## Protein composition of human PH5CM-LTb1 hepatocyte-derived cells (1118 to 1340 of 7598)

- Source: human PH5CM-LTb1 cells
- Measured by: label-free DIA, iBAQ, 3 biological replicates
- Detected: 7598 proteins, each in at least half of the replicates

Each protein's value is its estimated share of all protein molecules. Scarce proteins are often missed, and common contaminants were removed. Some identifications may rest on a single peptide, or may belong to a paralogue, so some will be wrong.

rank,symbol,protein_name,amount (ppm),seen_in
1118,TPR,Nucleoprotein TPR,74,3/3
1119,DPYSL3,Dihydropyrimidinase-related protein 3,74,3/3
1120,SFXN3,Sideroflexin-3,74,3/3
1121,MTAP,S-methyl-5'-thioadenosine phosphorylase,74,3/3
1122,IARS1,"Isoleucine--tRNA ligase, cytoplasmic",74,3/3
1123,CDC73,Parafibromin,74,3/3
1124,PDHA1,"Pyruvate dehydrogenase E1 component subunit alpha, somatic form, mitochondrial",74,3/3
1125,NUDCD2,NudC domain-containing protein 2,74,3/3
1126,RFC2,Replication factor C subunit 2,73,3/3
1127,CRIP2,Cysteine-rich protein 2,73,3/3
1128,SORD,Sorbitol dehydrogenase,73,3/3
1129,PEPD,Xaa-Pro dipeptidase,73,3/3
1130,RBM3,RNA-binding protein 3,73,3/3
1131,DDX19A,ATP-dependent RNA helicase DDX19A,73,3/3
1132,CLINT1,Clathrin interactor 1,73,3/3
1133,CRKL,Crk-like protein,73,3/3
1134,UBE2H,Ubiquitin-conjugating enzyme E2 H,73,3/3
1135,PPP1R14B,Protein phosphatase 1 regulatory subunit 14B,72,3/3
1136,ALDH9A1,4-trimethylaminobutyraldehyde dehydrogenase,72,3/3
1137,SLC1A5,Neutral amino acid transporter B(0),72,3/3
1138,CHMP1A,Charged multivesicular body protein 1a,72,3/3
1139,MTA2,Metastasis-associated protein MTA2,72,3/3
1140,NUP58,Nucleoporin p58/p45,72,3/3
1141,PYCR2,Pyrroline-5-carboxylate reductase 2,72,3/3
1142,MARCHF5,E3 ubiquitin-protein ligase MARCHF5,72,3/3
1143,FXR2,RNA-binding protein FXR2,72,3/3
1144,UMPS,Uridine 5'-monophosphate synthase,72,3/3
1145,LSM2,U6 snRNA-associated Sm-like protein LSm2,72,3/3
1146,NUP35,Nucleoporin NUP35,72,3/3
1147,SSR3,Translocon-associated protein subunit gamma,72,3/3
1148,ENAH,Protein enabled homolog,72,3/3
1149,NSUN2,RNA cytosine C(5)-methyltransferase NSUN2,72,3/3
1150,CKAP4,Cytoskeleton-associated protein 4,72,3/3
1151,BTF3,Transcription factor BTF3,71,3/3
1152,GMFB,Glia maturation factor beta,71,3/3
1153,RBBP7,Histone-binding protein RBBP7,71,3/3
1154,DNM1L,Dynamin-1-like protein,71,3/3
1155,POLR1C,DNA-directed RNA polymerases I and III subunit RPAC1,71,3/3
1156,MRPL23,Large ribosomal subunit protein uL23m,71,3/3
1157,NOLC1,Nucleolar and coiled-body phosphoprotein 1,71,3/3
1158,RIC8A,Chaperone Ric-8A,71,3/3
1159,UCHL3,Ubiquitin carboxyl-terminal hydrolase isozyme L3,71,3/3
1160,MIPEP,Mitochondrial intermediate peptidase,71,3/3
1161,ATOX1,Copper transport protein ATOX1,71,3/3
1162,TMED10,Transmembrane emp24 domain-containing protein 10,70,3/3
1163,CYRIB,CYFIP-related Rac1 interactor B,70,3/3
1164,BTF3L4,Transcription factor BTF3 homolog 4,70,3/3
1165,SMC3,Structural maintenance of chromosomes protein 3,70,3/3
1166,EMC2,ER membrane protein complex subunit 2,70,3/3
1167,MRPL41,Large ribosomal subunit protein mL41,69,3/3
1168,ACAA2,"3-ketoacyl-CoA thiolase, mitochondrial",69,3/3
1169,LSM4,U6 snRNA-associated Sm-like protein LSm4,69,3/3
1170,ABCF2,ATP-binding cassette sub-family F member 2,69,3/3
1171,EIF5B,Eukaryotic translation initiation factor 5B,69,3/3
1172,SRSF10,Serine/arginine-rich splicing factor 10,69,3/3
1173,CYB5A,Cytochrome b5,69,3/3
1174,ARHGAP18,Rho GTPase-activating protein 18,69,3/3
1175,IPO9,Importin-9,69,3/3
1176,TCOF1,Treacle protein,69,3/3
1177,SEC24C,Protein transport protein Sec24C,69,3/3
1178,GSR,"Glutathione reductase, mitochondrial",69,3/3
1179,GNA11,Guanine nucleotide-binding protein subunit alpha-11,68,3/3
1180,UBXN7,UBX domain-containing protein 7,68,3/3
1181,BAX,Apoptosis regulator BAX,68,3/3
1182,PDCD10,Programmed cell death protein 10,68,3/3
1183,NOP16,Nucleolar protein 16,68,3/3
1184,MYBBP1A,Myb-binding protein 1A,68,3/3
1185,CPNE1,Copine-1,68,3/3
1186,ACTL6A,Actin-like protein 6A,68,3/3
1187,RPA2,Replication protein A 32 kDa subunit,68,3/3
1188,ATP6V0D1,V-type proton ATPase subunit d 1,67,3/3
1189,UQCRFS1,"Cytochrome b-c1 complex subunit Rieske, mitochondrial",67,3/3
1190,NSF,Vesicle-fusing ATPase,67,3/3
1191,GMNN,Geminin,67,3/3
1192,DECR1,"2,4-dienoyl-CoA reductase [(3E)-enoyl-CoA-producing], mitochondrial",67,3/3
1193,ZFR,Zinc finger RNA-binding protein,67,3/3
1194,MRPS2,Small ribosomal subunit protein uS2m,67,3/3
1195,MAPK1,Mitogen-activated protein kinase 1,67,3/3
1196,SRP68,Signal recognition particle subunit SRP68,67,3/3
1197,DKC1,H/ACA ribonucleoprotein complex subunit DKC1,67,3/3
1198,ARF6,ADP-ribosylation factor 6,66,3/3
1199,DIAPH1,Protein diaphanous homolog 1,66,3/3
1200,TRIR,Telomerase RNA component interacting RNase,66,3/3
1201,PRPF8,Pre-mRNA-processing-splicing factor 8,66,3/3
1202,RFC5,Replication factor C subunit 5,66,3/3
1203,CAPZA2,F-actin-capping protein subunit alpha-2,66,3/3
1204,GSN,Gelsolin,66,3/3
1205,SNAP23,Synaptosomal-associated protein 23,66,3/3
1206,THEM6,Protein THEM6,66,3/3
1207,SMC4,Structural maintenance of chromosomes protein 4,66,3/3
1208,FKBP8,Peptidyl-prolyl cis-trans isomerase FKBP8,66,3/3
1209,UPF2,Regulator of nonsense transcripts 2,66,3/3
1210,GLS,"Glutaminase kidney isoform, mitochondrial",66,3/3
1211,NAPA,Alpha-soluble NSF attachment protein,66,3/3
1212,PFKL,"ATP-dependent 6-phosphofructokinase, liver type",66,3/3
1213,GNL3,Guanine nucleotide-binding protein-like 3,66,3/3
1214,UGP2,UTP--glucose-1-phosphate uridylyltransferase,66,3/3
1215,SNRNP200,U5 small nuclear ribonucleoprotein 200 kDa helicase,65,3/3
1216,IL18R1,Interleukin-18 receptor 1,65,3/3
1217,ATXN10,Ataxin-10,65,3/3
1218,GSTK1,Glutathione S-transferase kappa 1,65,3/3
1219,ATP6V1B2,"V-type proton ATPase subunit B, brain isoform",65,3/3
1220,NCAPH,Condensin complex subunit 2,65,3/3
1221,VAMP2,Vesicle-associated membrane protein 2,65,3/3
1222,PSMG1,Proteasome assembly chaperone 1,65,3/3
1223,RBM8A,RNA-binding protein 8A,65,3/3
1224,CHORDC1,Cysteine and histidine-rich domain-containing protein 1,65,3/3
1225,TXNRD1,"Thioredoxin reductase 1, cytoplasmic",65,3/3
1226,YKT6,Synaptobrevin homolog YKT6,65,3/3
1227,LAMP2,Lysosome-associated membrane glycoprotein 2,65,3/3
1228,MSH2,DNA mismatch repair protein Msh2,65,3/3
1229,SULT1A1,Sulfotransferase 1A1,65,3/3
1230,CHMP1B,Charged multivesicular body protein 1b,65,3/3
1231,NOP10,H/ACA ribonucleoprotein complex subunit 3,64,3/3
1232,YES1,Tyrosine-protein kinase Yes,64,3/3
1233,TRIP13,Pachytene checkpoint protein 2 homolog,64,3/3
1234,AGFG1,Arf-GAP domain and FG repeat-containing protein 1,64,3/3
1235,PMM2,Phosphomannomutase 2,64,3/3
1236,ERLIN2,Erlin-2,64,3/3
1237,CAPG,Macrophage-capping protein,64,3/3
1238,LTA4H,Leukotriene A-4 hydrolase,64,3/3
1239,AKR7A2,Aflatoxin B1 aldehyde reductase member 2,64,3/3
1240,PDLIM7,PDZ and LIM domain protein 7,64,3/3
1241,CWC15,Spliceosome-associated protein CWC15 homolog,64,3/3
1242,TSR1,Pre-rRNA-processing protein TSR1 homolog,64,3/3
1243,AP3S1,AP-3 complex subunit sigma-1,64,3/3
1244,HINT2,Adenosine 5'-monophosphoramidase HINT2,64,3/3
1245,PFN2,Profilin-2,64,3/3
1246,SAFB2,Scaffold attachment factor B2,63,3/3
1247,PPIF,"Peptidyl-prolyl cis-trans isomerase F, mitochondrial",63,3/3
1248,WBP2,WW domain-binding protein 2,63,3/3
1249,GDI1,Rab GDP dissociation inhibitor alpha,63,3/3
1250,IST1,IST1 homolog,63,3/3
1251,PHLDA2,Pleckstrin homology-like domain family A member 2,63,3/3
1252,MRPS22,Small ribosomal subunit protein mS22,63,3/3
1253,GINS3,DNA replication complex GINS protein PSF3,63,3/3
1254,GATD1,Glutamine amidotransferase-like class 1 domain-containing protein 1,63,3/3
1255,SF3A2,Splicing factor 3A subunit 2,63,3/3
1256,NUP43,Nucleoporin Nup43,63,3/3
1257,AFG3L2,Mitochondrial inner membrane m-AAA protease component AFG3L2,62,3/3
1258,DCTN3,Dynactin subunit 3,62,3/3
1259,POLR2E,"DNA-directed RNA polymerases I, II, and III subunit RPABC1",62,3/3
1260,ACSL3,Fatty acid CoA ligase Acsl3,62,3/3
1261,GNAS,Guanine nucleotide-binding protein G(s) subunit alpha isoforms short,62,3/3
1262,CHCHD2,Coiled-coil-helix-coiled-coil-helix domain-containing protein 2,62,3/3
1263,ACTR1B,Beta-centractin,62,3/3
1264,UCHL5,Ubiquitin carboxyl-terminal hydrolase isozyme L5,62,3/3
1265,EPS8L2,Epidermal growth factor receptor kinase substrate 8-like protein 2,62,3/3
1266,PPP1R12A,Protein phosphatase 1 regulatory subunit 12A,62,3/3
1267,GRSF1,G-rich sequence factor 1,62,3/3
1268,IGBP1,Immunoglobulin-binding protein 1,62,3/3
1269,HDAC1,Histone deacetylase 1,62,3/3
1270,EPHX1,Epoxide hydrolase 1,61,3/3
1271,GFM1,"Elongation factor G, mitochondrial",61,3/3
1272,NSDHL,"Sterol-4-alpha-carboxylate 3-dehydrogenase, decarboxylating",61,3/3
1273,RHOG,Rho-related GTP-binding protein RhoG,61,3/3
1274,USP10,Ubiquitin carboxyl-terminal hydrolase 10,61,3/3
1275,POLR2L,"DNA-directed RNA polymerases I, II, and III subunit RPABC5",61,3/3
1276,KPNA3,Importin subunit alpha-4,61,3/3
1277,CLUH,Clustered mitochondria protein homolog,61,3/3
1278,CRK,Adapter molecule crk,61,3/3
1279,HCFC1,Host cell factor 1,61,3/3
1280,LARP1,La-related protein 1,61,3/3
1281,RRS1,Ribosome biogenesis regulatory protein homolog,61,3/3
1282,SPC24,Kinetochore protein Spc24,61,3/3
1283,SH3BGRL,Adapter SH3BGRL,61,3/3
1284,COPG1,Coatomer subunit gamma-1,61,3/3
1285,PPID,Peptidyl-prolyl cis-trans isomerase D,61,3/3
1286,ARL6IP5,PRA1 family protein 3,60,3/3
1287,TOR1AIP1,Torsin-1A-interacting protein 1,60,3/3
1288,TXLNA,Alpha-taxilin,60,3/3
1289,ADI1,Acireductone dioxygenase,60,3/3
1290,UBE2Z,Ubiquitin-conjugating enzyme E2 Z,60,3/3
1291,DAP3,Small ribosomal subunit protein mS29,60,3/3
1292,NPC2,NPC intracellular cholesterol transporter 2,60,3/3
1293,TWF2,Twinfilin-2,60,3/3
1294,CD2BP2,CD2 antigen cytoplasmic tail-binding protein 2,60,3/3
1295,MRPL24,Large ribosomal subunit protein uL24m,60,3/3
1296,CD2AP,CD2-associated protein,60,3/3
1297,MRPS6,Small ribosomal subunit protein bS6m,59,3/3
1298,MKI67,Proliferation marker protein Ki-67,59,3/3
1299,STK24,Serine/threonine-protein kinase 24,59,3/3
1300,SEC31A,Protein transport protein Sec31A,59,3/3
1301,GNL1,Guanine nucleotide-binding protein-like 1,59,3/3
1302,DPYSL5,Dihydropyrimidinase-related protein 5,59,2/3
1303,SURF4,Surfeit locus protein 4,59,3/3
1304,DBNL,Drebrin-like protein,59,3/3
1305,COPE,Coatomer subunit epsilon,59,3/3
1306,TUBG1,Tubulin gamma-1 chain,59,3/3
1307,CIAPIN1,Anamorsin,59,3/3
1308,HEXIM1,Protein HEXIM1,59,3/3
1309,ASNS,Asparagine synthetase [glutamine-hydrolyzing],59,3/3
1310,SF3B4,Splicing factor 3B subunit 4,59,3/3
1311,PIR,Pirin,58,3/3
1312,ERGIC1,Endoplasmic reticulum-Golgi intermediate compartment protein 1,58,3/3
1313,SMC1A,Structural maintenance of chromosomes protein 1A,58,3/3
1314,UFC1,Ubiquitin-fold modifier-conjugating enzyme 1,58,3/3
1315,SMAP,Small acidic protein,58,3/3
1316,NUFIP2,FMR1-interacting protein NUFIP2,58,3/3
1317,ANKRD40,Ankyrin repeat domain-containing protein 40,58,3/3
1318,PSMD1,26S proteasome non-ATPase regulatory subunit 1,58,3/3
1319,C11orf98,Uncharacterized protein C11orf98,58,3/3
1320,ACTA1,"Actin, alpha skeletal muscle",58,3/3
1321,DNAJA3,"DnaJ homolog subfamily A member 3, mitochondrial",58,3/3
1322,BYSL,Bystin,58,3/3
1323,CCDC86,Coiled-coil domain-containing protein 86,58,3/3
1324,MRPL15,Large ribosomal subunit protein uL15m,58,3/3
1325,HAT1,Histone acetyltransferase type B catalytic subunit,58,3/3
1326,MAP2K2,Dual specificity mitogen-activated protein kinase kinase 2,57,3/3
1327,CLIC4,Chloride intracellular channel protein 4,57,3/3
1328,DDX47,Probable ATP-dependent RNA helicase DDX47,57,3/3
1329,SPCS3,Signal peptidase complex subunit 3,57,3/3
1330,NTMT1,N-terminal Xaa-Pro-Lys N-methyltransferase 1,57,3/3
1331,LBR,Delta(14)-sterol reductase LBR,57,3/3
1332,EPHA2,Ephrin type-A receptor 2,57,3/3
1333,STK4,Serine/threonine-protein kinase 4,57,3/3
1334,RAB11B,Ras-related protein Rab-11B,57,3/3
1335,SDHA,"Succinate dehydrogenase [ubiquinone] flavoprotein subunit, mitochondrial",57,3/3
1336,MRPS16,Small ribosomal subunit protein bS16m,57,3/3
1337,RAB1A,Ras-related protein Rab-1A,57,3/3
1338,RNPEP,Aminopeptidase B,57,3/3
1339,CTNND1,Catenin delta-1,57,3/3
1340,AK4,"Adenylate kinase 4, mitochondrial",57,3/3